== Mus musculus Scarf2, Scavenger receptor class F member 2 ==

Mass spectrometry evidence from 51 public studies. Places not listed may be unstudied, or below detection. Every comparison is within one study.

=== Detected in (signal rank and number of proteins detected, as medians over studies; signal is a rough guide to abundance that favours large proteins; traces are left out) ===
  tendon; no. 410 of 2300 (1 study)
  podocytes; no. 2100 of 7400 (1 study)
  kidney glomerulus; no. 2900 of 8800 (1 study)
  fibroblasts; no. 2800 of 7900 (1 study)
  mesangial cells; no. 1900 of 3500 (1 study)
  aorta; no. 2600 of 4800 (1 study)
  glomerulus; no. 3000 of 6300 (3 studies, 1900 to 4300)
  tenocytes; no. 3100 of 6200 (1 study)
  KP-1 cells; no. 2400 of 3600 (1 study)
  embryonic fibroblasts; no. 3500 of 6700 (11 studies, middle half 3000 to 3900)
  glomeruli; no. 4300 of 9700 (1 study)
  lung; no. 3600 of 6800 (10 studies, middle half 2500 to 3900)
  thoracic aorta; no. 4000 of 7900 (1 study)
  MEF cells; no. 3300 of 5100 (1 study)
  NIH-3T3 cells; no. 3900 of 6800 (1 study)
  liver; no. 3800 of 5500 (2 studies, 3000 to 4600)
  ML-1 cells; no. 4300 of 7100 (1 study)
  cardiac outflow tract; no. 4200 of 6200 (1 study)
  pancreatic cancer cells; no. 4500 of 7100 (1 study)
  C2C12 cells; no. 4600 of 7200 (1 study)
  spleen; no. 4900 of 7400 (2 studies, 4500 to 5400)
  ovary; no. 5400 of 7900 (1 study)

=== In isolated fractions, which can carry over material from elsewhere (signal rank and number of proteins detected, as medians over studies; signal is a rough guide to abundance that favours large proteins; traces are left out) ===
  dermal microvascular endothelial cells, extracellular vesicles; no. 910 of 3300 (1 study)

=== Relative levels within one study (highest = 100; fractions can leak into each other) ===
  fractions of 4T1 cells: motile vesicles 100, 2800 g pellet 25, blebbisomes 17, large extracellular vesicles 12, down to small extracellular vesicles 8

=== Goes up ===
  trametinib plus nintedanib (3 days) vs untreated [secreted proteins in concentrated culture supernatant of mouse 9091 pancreatic cancer cells]: 2.7x (n=3)
  trametinib plus nintedanib (7 days) vs untreated [secreted proteins in concentrated culture supernatant of mouse 9091 pancreatic cancer cells]: 4x (n=3)
  day 21 vs day 7 of osteogenic differentiation [matrix vesicles isolated from extracellular matrix of MC3T3-E1 mouse osteoblast cultures]: 1.4x (n=3)

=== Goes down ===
  day 3 vs day 0 of reprogramming, CYLD-deficient [mouse embryonic fibroblasts and early iPSC colonies during reprogramming with Yamanaka factors]: 3.6x (n=3)
  4 weeks vs 1 week of age [kidney of C57BL/6J mice]: 2.6x (n=10)
  24 h 2D culture of primary hepatocytes vs whole liver [primary hepatocytes isolated from liver of adult male C57BL/6NTac mice and 2D-cultured vs liver of adult male C57BL/6NTac mice]: quantified only in Liver (n=8)

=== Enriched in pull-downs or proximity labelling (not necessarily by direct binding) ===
  BIN1 isoform 1-TurboID vs cytosolic TurboID proximity labeling [streptavidin pull-downs of TurboID-biotinylated proteins from mouse N2a neuroblastoma cells stably expressing TurboID, labelled with 50 µM biotin for 30 min]: 2.6x (n=3)

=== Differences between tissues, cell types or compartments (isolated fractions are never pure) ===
  MoVes vs small EVs [extracellular vesicles from mouse 4T1 breast cancer cells]: 13x higher (n=3)
  MoVes vs large EVs [extracellular vesicles from mouse 4T1 breast cancer cells]: 6.1x higher (n=3)
  cTECs vs mTECs [Mus musculus]: 1.4x higher (n=3)

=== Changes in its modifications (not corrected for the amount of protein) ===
  S606 phosphorylation (P59222): human ULK1 re-expression vs vector control, both starved in HBSS [ULK1/ULK2 double knockout mouse embryonic fibroblasts]: 2.5x higher (n=5)
  S606 phosphorylation (P59222): 32 °C vs 37 °C, both in 350 mOsm/l medium [quiescent primary lung fibroblasts from mice, grown to confluence in culture]: 1.7x higher (n=2)
  S638 phosphorylation (P59222): BCNU and auranofin (2 h) vs untreated, both without insulin [3T3-L1 adipocytes differentiated in culture from fibroblasts]: 2x lower (n=4)
  S638 phosphorylation (P59222): insulin stimulation vs no insulin, both untreated [3T3-L1 adipocytes differentiated in culture from fibroblasts]: 2x lower (n=4)
  S638 phosphorylation (P59222): dexamethasone vs untreated, both insulin-stimulated [mouse 3T3-L1 adipocytes differentiated in culture]: 1.7x lower (n=4)
  S638 phosphorylation (P59222): 32 °C vs 37 °C, both in 350 mOsm/l medium [quiescent primary lung fibroblasts from mice, grown to confluence in culture]: 1.4x higher (n=2)
  S640 phosphorylation (P59222): BCNU and auranofin (2 h) vs untreated, both without insulin [3T3-L1 adipocytes differentiated in culture from fibroblasts]: 1.6x lower (n=4)
  S640 phosphorylation (P59222): insulin stimulation vs no insulin, both untreated [3T3-L1 adipocytes differentiated in culture from fibroblasts]: 1.8x lower (n=4)
  S640 phosphorylation (P59222): dexamethasone vs untreated, both insulin-stimulated [mouse 3T3-L1 adipocytes differentiated in culture]: 1.8x lower (n=4)
  S640 phosphorylation (P59222): 32 °C vs 37 °C, both in 350 mOsm/l medium [quiescent primary lung fibroblasts from mice, grown to confluence in culture]: 1.3x higher (n=2)
  S672 phosphorylation (P59222): 32 °C vs 37 °C, both in 350 mOsm/l medium [quiescent primary lung fibroblasts from mice, grown to confluence in culture]: 1.8x higher (n=2)
  S695 phosphorylation (P59222): HBSS starvation (1 h) vs fed DMEM, in ULK1-re-expressing cells [ULK1/ULK2 double knockout mouse embryonic fibroblasts]: 2.1x lower (n=5)
  T712 phosphorylation (P59222): insulin (100 nM, 10 min) vs no insulin, in control cells [mouse 3T3-L1 adipocytes differentiated in culture]: 5.2x lower (n=6)
  T801 phosphorylation (P59222): HBSS starvation (1 h) vs fed DMEM, in ULK1-re-expressing cells [ULK1/ULK2 double knockout mouse embryonic fibroblasts]: 1.7x lower (n=5)